**Krueppel-like factor 13 (Klf13) in Mus musculus [Q9JJZ6]**

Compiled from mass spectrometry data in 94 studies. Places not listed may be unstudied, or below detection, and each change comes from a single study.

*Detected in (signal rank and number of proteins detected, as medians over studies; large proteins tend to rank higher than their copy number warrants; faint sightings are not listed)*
• induced regulatory T cells; #1200 of 3800 (1 study)
• bone marrow inflammatory monocytes; #1700 of 6700 (1 study)
• naive CD4+ T cells; #1400 of 4200 (2 studies, 1300 to 1500)
• naive CD8+ T cells; #1900 of 4700 (2 studies, 1500 to 2200)
• microglia; #2500 of 8300 (2 studies, 1300 to 3700)
• cytotoxic T cells; #2300 of 6800 (3 studies, 1900 to 4500)
• CD4+ T cells; #2800 of 7100 (7 studies, 1600 to 3900)
• lung; #2700 of 6300 (3 studies, 1700 to 4900)
• activated CD4+ T cells; #2400 of 4600 (2 studies, 2200 to 2600)
• CD8+ T cells; #3100 of 6700 (9 studies, middle half 2100 to 3300)
• marginal zone B cells; #2800 of 4900 (1 study)
• splenic marginal zone B cells; #2800 of 4900 (1 study)
• thymus; #3500 of 7800 (3 studies, 1900 to 3900)
• neural progenitor cells; #3200 of 6300 (1 study)
• glomerulus; #3500 of 7400 (2 studies, 2500 to 4500)
• bone marrow pro/pre-B cells; #2700 of 4200 (1 study)
• peritoneal macrophages; #3500 of 6800 (1 study)
• hematopoietic progenitor cells; #3500 of 6600 (1 study)
• Th2 cells; #3700 of 7200 (2 studies, 3600 to 3800)
• T cells; #3400 of 6100 (3 studies, 2100 to 4500)
• bone marrow monocytes; #2800 of 4100 (1 study)
• embryonic fibroblasts; #4100 of 8600 (2 studies, 3900 to 4300)
• J774A.1 cells; #3600 of 5900 (1 study)
• embryonic stem cells; #3800 of 6400 (4 studies, 1900 to 4800)
• immortalized bone marrow-derived macrophages; #3600 of 5600 (2 studies, 3200 to 4000)
• blood myeloid cells; #3700 of 6000 (1 study)
• RAW264.7 cells; #3800 of 6200 (1 study)
• lymph node T cells; #4100 of 7000 (1 study)
• hepatoma cells; #4500 of 8600 (1 study)
• BMA3.1A7 cells; #3600 of 5500 (1 study)
• cerebellum; #4000 of 6300 (2 studies, 3700 to 4200)
• Th17 cells; #3900 of 6000 (1 study)
• spleen; #4400 of 7800 (4 studies, 3500 to 4900)
• B cells; #4200 of 6800 (2 studies, 3400 to 5000)
• spleen B cells; #4000 of 5900 (2 studies, 3700 to 4200)
• bone marrow-derived macrophages; #4400 of 7000 (2 studies, 4300 to 4500)
• splenic red pulp macrophages; #4200 of 6400 (1 study)
• CGR8 cells; #4100 of 6000 (1 study)
• γδT17 cells; #4100 of 6100 (1 study)
• mast cells; #4400 of 6600 (1 study)
• IMG microglial cells; #4800 of 7700 (2 studies, 4400 to 5200)
• pancreatic cancer cells; #4800 of 7100 (1 study)
• spinal cord macrophages; #5300 of 8400 (1 study)
• ML-1 cells; #4900 of 7100 (1 study)
• kidney glomerulus; #5600 of 8800 (1 study)
• hippocampal neurons; #5300 of 8000 (1 study)
• glomeruli; #6100 of 9700 (1 study)

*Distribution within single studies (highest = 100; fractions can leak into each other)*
• microglia 100, BV-2 cells 11
• fractions of neural stem cells: nucleus 100, whole 43, cytosol 38

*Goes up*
• LPS plus dexamethasone vs LPS alone (24 h), in bone marrow-derived macrophages differentiated in vitro with M-CSF from C57BL/6J mice: 1.8-fold (n=4)
• Acly shRNA knockdown vs control, in mouse C3H10T1/2 cells: 2.6-fold (n=3)
• PD184352 (2 uM) vs no inhibitor, both GP33-stimulated for 24 h, in CD8 T cells sorted from lymph nodes of P14 TCR-transgenic mice after in vitro peptide stimulation: 1.7-fold (n=3)
• actinomycin D vs DMSO in anti-CD3-stimulated cells (4 h), in in vitro-differentiated OT-I effector cytotoxic T lymphocytes from mouse splenocytes: 5.9-fold (n=4)
• 72 h vs 0 h, in mouse embryonic stem cell-derived gastruloids: quantified only in 72 h (n=3)
• tirapazamine-resistant subline (kept in 5 µM tirapazamine) vs parental line, in mouse MH22a hepatoma cells: 1.4-fold (n=3)
• spared nerve injury vs sham surgery, 14 days after, in sciatic nerve of 4-week-old male mice: 2.5-fold (n=6)
• fluvastatin pre-treatment vs none, both LPS + IL-4 in normal medium, in splenic B cells from adult C57BL/6J mice: 1.6-fold (n=4)

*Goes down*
• LPS + IL-4 stimulation vs naive, in primary B cells from mouse lymph nodes, activated in culture: 2.8-fold (n=3)
• rapamycin vs no rapamycin, both with anti-IgM + anti-CD40 + IL-4, in primary B cells from mouse lymph nodes, activated in culture: 3.1-fold (n=3)
• activated vs naive, in primary B cells from mouse lymph nodes: 1.9-fold (n=3)
• LPS and IL-4 (24 h) vs naive, in CD19+ B cells sorted from lymph nodes of adult C57BL/6 mice: 2.6-fold (n=3)
• anti-CD40 + IL-4 (40 h) vs naive, in B cells purified from lymph nodes of adult C57BL/6 mice: 1.8-fold (n=3)
• anti-IgM (40 h) vs naive, in B cells purified from lymph nodes of adult C57BL/6 mice: 1.7-fold (n=3)
• anti-IgM + anti-CD40 + IL-4 (40 h) vs naive, in B cells purified from lymph nodes of adult C57BL/6 mice: 1.9-fold (n=3)
• leukemia with homozygous mutant IL7R vs control pro/pre-B cells, in sorted CD45-intermediate B220-intermediate IgM-negative pro- and pre-B cell precursors from bone marrow of mice: quantified only in control pro/pre-B (n=3)
• 4 weeks vs 1 week of age, in brain of C57BL/6J mice: 1.6-fold (n=9)
• CD3/CD28 activation for 24 h vs non-stimulated, empty vector, in primary CD4+ T cells from mice transduced with an empty vector: 2.5-fold (n=4)
• CD3/CD28 activation for 48 h vs non-stimulated, empty vector, in primary CD4+ T cells from mice transduced with an empty vector: 3-fold (n=4)
• CD3/CD28 stimulation for 48 h vs not stimulated, Foxk1 knockout, in CD8+ T cells from wild-type mice: 1.6-fold (n=4)
• DSS colitis day 10 vs healthy, in decellularized extracellular matrix of colon from mice: quantified only in healthy (n=5)
• CRM12 C. rodentium-attached cells (6 dpi) vs uninfected, in EpCAM+ colonic epithelial cells sorted from distal colon of C57BL/6 mice: 1.3-fold (n=3)
• TCR restimulation (4 h) vs unstimulated, in cytotoxic CD8+ T cells (CTL) generated in culture from P14 TCR-transgenic mouse lymphocytes: 3.5-fold (n=3)
• doxycycline (4.5 h) vs untreated, both restimulated with anti-CD3, in mouse cytotoxic T lymphocytes (CD8+ effector T cells) expanded in culture: 1.8-fold (n=4)
• oxaliplatin (50 uM, 48 h) vs vehicle, in cultured dorsal root ganglion explants of adult wild-type mice: 1.9-fold (n=4)
• 4 weeks vs 1 week of age, in kidney of C57BL/6J mice: 2.3-fold (n=10)
• Neisseria OMVs (50 µg/mL, 24 h) vs PBS, in mouse macrophages in culture: 1.8-fold (n=3)
• IL-4 and IL-33 vs untreated, in cultured primary mouse mast cells: 1.6-fold (n=4)
• IgE, IL-4 and IL-33 vs untreated, in cultured primary mouse mast cells: 1.7-fold (n=4)
• cold (5 °C) vs thermoneutral (30 °C), 3 weeks, in subcutaneous white adipose tissue of male C57BL/6J mice: 2-fold (n=5)
• IL-1β and IL-23 (psoriatic) vs IL-7 alone (homeostatic), in in vitro-expanded IL-17-producing γδ T cells from mouse lymph nodes: 1.9-fold (n=12)

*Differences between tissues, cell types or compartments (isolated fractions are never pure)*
• kidney vs liver, ZT4, in Mus musculus nuclear extract: 1.9-fold lower (n=3)
• nucleus vs whole cell input, in mouse neural stem cells: 2.2-fold higher (n=4)
• nucleus vs cytosol, in mouse neural stem cells: 2.6-fold higher (n=4)
• pDC vs cDC1, in Mus musculus: 1.8-fold higher (n=4)
• thymus vs spleen, in Mus musculus: 3.4-fold higher (n=3)

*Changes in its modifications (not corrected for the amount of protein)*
• S157 phosphorylation (Q9JJZ6): norepinephrine (30 min) vs untreated, in isolated pancreatic islets of mice: 1.5-fold lower (n=3)
• S163 phosphorylation (Q9JJZ6): chronic insulin vs untreated, both insulin-stimulated, in mouse 3T3-L1 adipocytes differentiated in culture: 2.1-fold higher (n=4)
• S163 phosphorylation (Q9JJZ6): dexamethasone vs untreated, both insulin-stimulated, in mouse 3T3-L1 adipocytes differentiated in culture: 2.7-fold higher (n=4)
• S163 phosphorylation (Q9JJZ6): TNF vs untreated, both insulin-stimulated, in mouse 3T3-L1 adipocytes differentiated in culture: 1.6-fold higher (n=4)
• S163 phosphorylation (Q9JJZ6): dexamethasone vs untreated, both unstimulated, in mouse 3T3-L1 adipocytes differentiated in culture: 2.8-fold higher (n=4)
• S163 phosphorylation (Q9JJZ6): JAK2 V617F vs wild-type JAK2, both untreated, in mouse Ba/F3 pro-B cells expressing JAK2: 1.7-fold lower (n=4)
• S163 phosphorylation (Q9JJZ6): pilocarpine-induced status epilepticus vs mock treatment, both 4 h after, diazepam given to both, in hippocampus of adult male C57BL/6N mice: 1.4-fold lower (n=4)
• S163 phosphorylation (Q9JJZ6): day 3 vs day 1 after plating, Erk1 R84H, in mouse NIH3T3 cell clones stably expressing human Erk1: 1.8-fold higher (n=3)
• S269 phosphorylation (Q9JJZ6): insulin (100 nM, 10 min) vs no insulin, in dexamethasone-treated cells, in mouse 3T3-L1 adipocytes differentiated in culture: 5.8-fold higher (n=4)
• S269 phosphorylation (Q9JJZ6): insulin (100 nM, 10 min) vs no insulin, in MPQ-treated cells, in mouse 3T3-L1 adipocytes differentiated in culture: quantified only in MPQ insulin (n=4)
• S269 phosphorylation (Q9JJZ6): dexamethasone vs untreated, both insulin-stimulated, in mouse 3T3-L1 adipocytes differentiated in culture: 2.3-fold higher (n=4)
• S270 phosphorylation (Q9Y2Y9): 4OHT induction of cRAF-ErT2 (2 h) vs non-induced, both with DMSO, in Erk1-knockout, Erk2-null mouse embryonic stem cells expressing analogue-sensitive Erk2 Q103A and inducible cRAF-ErT2: 1.5-fold lower (n=3)
• S284 phosphorylation (Q9JJZ6): day 3 vs day 1 after plating, Erk1 R84H, in mouse NIH3T3 cell clones stably expressing human Erk1: 3.6-fold higher (n=3)
• S288 phosphorylation (Q9JJZ6): 72 h of epiblast-like cell induction vs untreated, in mouse embryonic stem cells (E14TG2a) differentiated towards epiblast-like cells: 3.8-fold lower (n=4)
• S288 phosphorylation (Q9JJZ6): day 3 vs day 1 after plating, Erk1 R84H, in mouse NIH3T3 cell clones stably expressing human Erk1: 4.9-fold higher (n=3)
• S288 phosphorylation (Q9JJZ6): day 3 vs day 1 after plating, Erk1 R84S, in mouse NIH3T3 cell clones stably expressing human Erk1: 4.9-fold higher (n=3)